## Protein content of decellularized extracellular matrix from the inner zone of the rat adrenal cortex

Adrenal glands from adult male and female Sprague-Dawley rats were decapsulated, and the inner cortex (mainly zona fasciculata, the zone that makes glucocorticoids) was separated from the capsule, zona glomerulosa and medulla. The tissue was then decellularized with Triton X-100 and deoxycholate to enrich the extracellular matrix before label-free proteomic analysis. Pooled adrenals from several animals make up each sample.

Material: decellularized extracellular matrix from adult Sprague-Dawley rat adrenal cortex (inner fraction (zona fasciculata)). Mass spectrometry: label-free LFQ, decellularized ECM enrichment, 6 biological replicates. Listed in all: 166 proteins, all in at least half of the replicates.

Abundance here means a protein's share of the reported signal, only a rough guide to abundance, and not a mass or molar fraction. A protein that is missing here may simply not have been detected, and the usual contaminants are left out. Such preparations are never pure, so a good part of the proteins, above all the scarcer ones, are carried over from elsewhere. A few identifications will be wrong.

| Symbol | Protein name | Abundance (ppm) | Usual location |
| --- | --- | --- | --- |
| Col1a2 | Collagen alpha-2(I) chain | 160000 | secreted and extracellular space |
| Col1a1 | Collagen alpha-1(I) chain | 91000 | secreted and extracellular space |
| Col6a3 | Collagen type VI alpha 3 chain | 68000 |  |
| Hspg2 | Heparan sulfate proteoglycan 2 | 63000 |  |
| Fn1 | Fibronectin | 34000 | secreted and extracellular space |
| Cyp11a1 | Cholesterol side-chain cleavage enzyme, mitochondrial | 29000 | mitochondrion |
| Fgb | Fibrinogen beta chain | 29000 | secreted |
| Tinagl1 | Tubulointerstitial nephritis antigen-like | 29000 | secreted |
| LOC100911361 | Heterogeneous nuclear ribonucleoprotein A3-like | 26000 |  |
| Eef1a1/Eef1a2 | Elongation factor 1-alpha 1 | 26000 | cytoplasm and nucleus |
| Cyp11b1 | Cytochrome P450 11B1, mitochondrial | 25000 | mitochondrion |
| Fgg | Fibrinogen gamma chain | 25000 | secreted |
| Tgm2 | Protein-glutamine gamma-glutamyltransferase 2 | 24000 | cytoplasm and cytosol |
| Hspe1 | 10 kDa heat shock protein, mitochondrial | 24000 | mitochondrion |
| Fga | Fibrinogen alpha chain | 24000 | secreted |
| Hnrnpa2b1 | Heterogeneous nuclear ribonucleoproteins A2/B1 | 20000 | nucleus and nucleoplasm |
| Hnrnpk | Heterogeneous nuclear ribonucleoprotein K | 19000 | cytoplasm and nucleus |
| Hsd3b1 | 3 beta-hydroxysteroid dehydrogenase/Delta 5-->4-isomerase type 1 | 18000 | endoplasmic reticulum and mitochondrion |
| Actb | Actin, cytoplasmic 1 | 12000 | cytoplasm and cytoskeleton |
| Acaa2 | 3-ketoacyl-CoA thiolase, mitochondrial | 9600 | mitochondrion |
| Vdac1 | Non-selective voltage-gated ion channel VDAC1 | 9500 | mitochondrion and cell membrane |
| Gsta3/Gsta2/Gsta1/… | Glutathione S-transferase alpha-3 | 9500 | cytoplasm |
| Tufm | Elongation factor Tu, mitochondrial | 7700 | mitochondrion |
| Vdac2 | Non-selective voltage-gated ion channel VDAC2 | 6400 | mitochondrion and membrane |
| Tuba1b | Tubulin alpha-1B chain | 6300 | cytoplasm and cytoskeleton |
| LOC100912338 | Histone H2B type 1 | 6300 | nucleus and chromosome |
| Atp5f1a | ATP synthase F(1) complex subunit alpha, mitochondrial | 5900 | mitochondrion and cell membrane |
| Chgb | Secretogranin-1 | 5800 | secreted |
| Chga | Chromogranin-A | 5300 | cytoplasmic vesicle and secretory vesicle |
| Mgarp | Mitochondria-localized glutamic acid-rich protein | 5200 |  |
| Hsd17b10 | 3-hydroxyacyl-CoA dehydrogenase type-2 | 4900 | mitochondrion |
| H4c2 | Histone H4 | 4900 | nucleus and chromosome |
| Cyp1b1 | Cytochrome P450 1B1 | 4300 | endoplasmic reticulum and microsome membrane |
| Hspd1 | 60 kDa heat shock protein, mitochondrial | 4200 | mitochondrion |
| Slc25a10 | Mitochondrial dicarboxylate carrier | 3600 | mitochondrion |
| Tgfbi | Transforming growth factor-beta-induced protein ig-h3 | 3400 |  |
| Cox4i1 | Cytochrome c oxidase subunit 4 isoform 1, mitochondrial | 3100 | mitochondrion |
| C4 | Complement C4 | 3100 | secreted and cell surface |
| Fubp1 | Far upstream element-binding protein 1 | 2900 | nucleus |
| Lamb2 | Laminin subunit beta-2 | 2900 | secreted and extracellular space |
| Phb2 | Prohibitin-2 | 2700 | mitochondrion and cytoplasm |
| Cyp21 | Steroid 21-hydroxylase | 2700 | endoplasmic reticulum and microsome membrane |
| Lama5 | Laminin subunit alpha 5 | 2700 |  |
| Tes | Testin | 2600 | cytoplasm and cell junction |
| Prdx1 | Peroxiredoxin-1 | 2600 | cytoplasm |
| Tfg | TRK-fused gene protein | 2500 |  |
| Lonp1 | Lon protease homolog, mitochondrial | 2500 | mitochondrion |
| Col6a6 | Collagen type VI alpha 6 chain | 2500 |  |
| Fdxr | NADPH:adrenodoxin oxidoreductase, mitochondrial | 2400 | mitochondrion |
| Pdcd6ip | Programmed cell death 6-interacting protein | 2400 | cytoplasm and cytosol |
| Hnrnpf | Heterogeneous nuclear ribonucleoprotein F | 2400 | nucleus and nucleoplasm |
| Sorbs2 | Sorbin and SH3 domain-containing protein 2 | 2300 | cytoplasm and perinuclear region |
| Tubb5 | Tubulin beta-5 chain | 2200 | cytoplasm and cytoskeleton |
| Nsfl1c | NSFL1 cofactor p47 | 2100 | nucleus and Golgi |
| Rbmxl1/Rbmx | RNA binding motif protein, X-linked-like-1 | 2100 | nucleus |
| Hnrnph1 | Heterogeneous nuclear ribonucleoprotein H | 2100 | nucleus and nucleoplasm |
| Fubp3 | Far upstream element-binding protein 3 | 2000 |  |
| Cox5a | Cytochrome c oxidase subunit 5A, mitochondrial | 1900 | mitochondrion |
| Slc25a5 | ADP/ATP translocase 2 | 1900 | mitochondrion and membrane |
| Tubb4b | Tubulin beta-4B chain | 1800 | cytoplasm and cytoskeleton |
| Pabpc1 | Polyadenylate-binding protein 1 | 1800 | cytoplasm and stress granule |
| Aak1 | Uncharacterized protein FLJ45252 homolog | 1800 |  |
| Dhcr7 | 7-dehydrocholesterol reductase | 1800 | endoplasmic reticulum |
| Khsrp | Far upstream element-binding protein 2 | 1800 | nucleus and cytoplasm |
| H2ac7/H2ac6/H2ac4 | Histone H2A type 1-D | 1700 | nucleus and chromosome |
| Hba1 | Hemoglobin subunit alpha-1/2 | 1700 |  |
| Col12a1 | Collagen alpha-1(XII) chain | 1700 |  |
| Hnrnpm | Heterogeneous nuclear ribonucleoprotein M | 1700 | nucleus |
| Hnrnpc | Heterogeneous nuclear ribonucleoprotein C | 1600 | nucleus |
| Eln | Elastin | 1600 | secreted and extracellular space |
| Dpysl2 | Dihydropyrimidinase-related protein 2 | 1600 | cytoplasm and cytosol |
| Gapdh | Glyceraldehyde-3-phosphate dehydrogenase | 1500 | cytoplasm and cytosol |
| Serpinh1 | Serpin H1 | 1500 | endoplasmic reticulum |
| Tns1 | Tensin 1 | 1500 |  |
| Hspb1 | Heat shock protein beta-1 | 1500 | cytoplasm and nucleus |
| Atp5f1b | ATP synthase F(1) complex catalytic subunit beta, mitochondrial | 1500 | mitochondrion |
| Nid2 | Nidogen-2 | 1500 | secreted and extracellular space |
| C3 | Complement C3 | 1400 | secreted and cell surface |
| Ahnak | AHNAK nucleoprotein | 1400 |  |
| Khdrbs1 | KH domain-containing, RNA-binding, signal transduction-associated protein 1 | 1400 | nucleus and cytoplasm |
| H1f2 | H1.2 linker histone, cluster member | 1400 |  |
| Star | Steroidogenic acute regulatory protein, mitochondrial | 1300 | mitochondrion |
| Nedd4 | E3 ubiquitin-protein ligase NEDD4 | 1300 | cytoplasm and nucleus |
| Hspa9 | Stress-70 protein, mitochondrial | 1300 | mitochondrion and nucleus |
| Eif4h | Eukaryotic translation initiation factor 4H | 1300 | cytoplasm and perinuclear region |
| Myh9 | Myosin-9 | 1300 | cytoplasm and cytoskeleton |
| Lama4 | Laminin subunit alpha 4 | 1200 |  |
| Got2 | Aspartate aminotransferase, mitochondrial | 1200 | mitochondrion and cell membrane |
| Sec24c | SEC24 homolog C, COPII coat complex component | 1200 |  |
| Hspa8/Hspa2 | Heat shock cognate 71 kDa protein | 1100 | cytoplasm and melanosome |
| Acat1 | Acetyl-CoA acetyltransferase, mitochondrial | 1100 | mitochondrion |
| Vwa5a | von Willebrand factor A domain-containing protein 5A | 1100 |  |
| Phb1 | Prohibitin 1 | 1100 | mitochondrion and nucleus |
| Pura | Transcriptional activator protein Pur-alpha | 1100 | nucleus |
| Hadhb | Trifunctional enzyme subunit beta, mitochondrial | 1100 | mitochondrion and endoplasmic reticulum |
| Pef1 | Peflin | 1000 | cytoplasm and endoplasmic reticulum |
| Eef2 | Elongation factor 2 | 1000 | cytoplasm and nucleus |
| Prdx2 | Peroxiredoxin-2 | 980 | cytoplasm |
| Plg | Plasminogen | 960 | secreted |
| Hsd3b | 3 beta-hydroxysteroid dehydrogenase/Delta 5-->4-isomerase type 2 | 920 | endoplasmic reticulum and mitochondrion |
| Atp5f1c | ATP synthase F(1) complex subunit gamma, mitochondrial | 910 | mitochondrion |
| Lasp1 | LIM and SH3 domain protein 1 | 780 | cytoplasm and cell cortex |
| Rad23b | UV excision repair protein RAD23 homolog B | 750 | nucleus and cytoplasm |
| Th | Tyrosine 3-monooxygenase | 740 | cytoplasm and perinuclear region |
| Pc | Pyruvate carboxylase, mitochondrial | 710 | mitochondrion |
| Vim | Vimentin | 690 | cytoplasm and cytoskeleton |
| Actg2/Acta1/Actc1/… | Actin, gamma-enteric smooth muscle | 690 | cytoplasm and cytoskeleton |
| Gstt3 | Glutathione transferase | 680 |  |
| Vdac3 | Non-selective voltage-gated ion channel VDAC3 | 670 | mitochondrion and membrane |
| Ahsg | Alpha-2-HS-glycoprotein | 670 | secreted |
| Pkm | Pyruvate kinase PKM | 650 | cytoplasm and nucleus |
| Ecm1 | Extracellular matrix protein 1 | 650 | secreted and extracellular space |
| Nono | Non-POU domain-containing octamer-binding protein | 630 | nucleus and nucleolus |
| Erlin2 | Erlin-2 | 610 | endoplasmic reticulum |
| Slc25a13 | Electrogenic aspartate/glutamate antiporter SLC25A13, mitochondrial | 570 | mitochondrion |
| Rpl18 | Large ribosomal subunit protein eL18 | 560 | cytoplasm and cytosol |
| Slc25a1 | Tricarboxylate transport protein, mitochondrial | 550 | mitochondrion |
| Ptk2 | Focal adhesion kinase 1 | 540 | cell junction and focal adhesion |
| Sec24b | SEC24 homolog B, COPII coat complex component | 520 |  |
| Fdx1 | Adrenodoxin, mitochondrial | 510 | mitochondrion |
| Mt-co2 | Cytochrome c oxidase subunit 2 | 500 | mitochondrion |
| Sec31a | Protein transport protein Sec31A | 470 | cytoplasm and cytoplasmic vesicle |
| Rpl6 | Large ribosomal subunit protein eL6 | 460 | cytoplasm and cytosol |
| Akr1b8 | Aldo-keto reductase family 1, member B8 | 460 |  |
| Cox6c2 | Cytochrome c oxidase subunit 6C-2 | 460 | mitochondrion |
| Aco2 | Aconitate hydratase, mitochondrial | 430 | mitochondrion |
| Hsp90ab1/Hsp90aa1 | Heat shock protein HSP 90-beta | 430 | cytoplasm and melanosome |
| Ptbp1 | Polypyrimidine tract-binding protein 1 | 430 | nucleus |
| Dnm1 | Dynamin-1 | 420 | cytoplasmic vesicle and clathrin-coated vesicle |
| Hnrnph3 | Heterogeneous nuclear ribonucleoprotein H3 | 420 |  |
| Matr3 | Matrin-3 | 390 | nucleus |
| Rbpms | RNA-binding protein with multiple splicing | 390 | nucleus and cytoplasm |
| Dnm1l | Dynamin-1-like protein | 380 | cytoplasm and cytosol |
| Rpn1 | Dolichyl-diphosphooligosaccharide--protein glycosyltransferase subunit 1 | 380 | endoplasmic reticulum |
| Samm50 | Sorting and assembly machinery component 50 homolog | 370 | mitochondrion and cytoplasm |
| Ehd3 | EH domain-containing protein 3 | 360 | recycling endosome membrane and cell membrane |
| Akr1b7 | Aldo-keto reductase family 1 member B7 | 360 | cytoplasm |
| Fbln5 | Fibulin-5 | 330 | secreted and extracellular space |
| Tppp3 | Tubulin polymerization-promoting protein family member 3 | 330 | cytoplasm and cytoskeleton |
| Bckdha | 2-oxoisovalerate dehydrogenase subunit alpha, mitochondrial | 320 | mitochondrion |
| Prxl2a | Peroxiredoxin-like 2A | 310 | cytoplasm and secreted |
| Hnrnpu | Heterogeneous nuclear ribonucleoprotein U | 310 | nucleus and chromosome |
| Rdh16 | Retinol dehydrogenase 16 | 300 | microsome membrane and endoplasmic reticulum |
| Lama2 | Laminin subunit alpha 2 | 300 |  |
| Copg1/Copg2 | Coatomer subunit gamma-1 | 270 | cytoplasm and cytosol |
| Dsp | Desmoplakin | 250 | cell junction and desmosome |
| Aifm1 | Apoptosis-inducing factor 1, mitochondrial | 240 | mitochondrion and cytoplasm |
| Lmna | Prelamin-A/C | 240 | nucleus and nucleoplasm |
| Rpl4 | Large ribosomal subunit protein uL4 | 230 | cytoplasm |
| Slc25a12 | Electrogenic aspartate/glutamate antiporter SLC25A12, mitochondrial | 230 | mitochondrion |
| Atp6v0a1 | V-type proton ATPase 116 kDa subunit a 1 | 220 | cytoplasmic vesicle and clathrin-coated vesicle membrane |
| Dad1 | Dolichyl-diphosphooligosaccharide--protein glycosyltransferase subunit DAD1 | 210 | endoplasmic reticulum |
| Myo1c | Unconventional myosin-Ic | 190 | cytoplasm and nucleus |
| Ak3 | GTP:AMP phosphotransferase AK3, mitochondrial | 190 | mitochondrion |
| Cbr1 | Carbonyl reductase [NADPH] 1 | 160 | cytoplasm |
| Afdn | Afadin | 160 | cell junction and adherens junction |
| Alg2 | Alpha-1,3/1,6-mannosyltransferase ALG2 | 160 |  |
| Ndufb10 | NADH dehydrogenase [ubiquinone] 1 beta subcomplex subunit 10 | 140 |  |
| Anxa5 | Annexin A5 | 140 |  |
| Tcp1 | T-complex protein 1 subunit alpha | 140 | cytoplasm and cytosol |
| Rpl13 | Large ribosomal subunit protein eL13 | 130 | cytoplasm |
| Picalm | Phosphatidylinositol-binding clathrin assembly protein | 130 | cell membrane and membrane |
| Pfn1 | Profilin-1 | 100 | cytoplasm and cytoskeleton |
| Sec24d | SEC24 homolog D, COPII coat complex component | 97 |  |
| Dlat | Dihydrolipoyllysine-residue acetyltransferase component of pyruvate dehydrogenase complex, mitochondrial | 70 | mitochondrion |
| Rab7a | Ras-related protein Rab-7a | 68 | cytoplasmic vesicle and phagosome membrane |

Collagens I and VI, the basement-membrane proteoglycan perlecan (Hspg2) and fibronectin lead the list, as expected for a matrix-enriched preparation. Steroidogenic enzymes such as Cyp11a1, Cyp11b1 and Hsd3b1 survive decellularization, so cellular remnants still contribute. Chromogranin A and secretogranin-1 point to some carry-over from the adrenal medulla, and fibrinogen chains come from blood trapped in the tissue. Values are each protein's share of the total measured signal, not absolute amounts.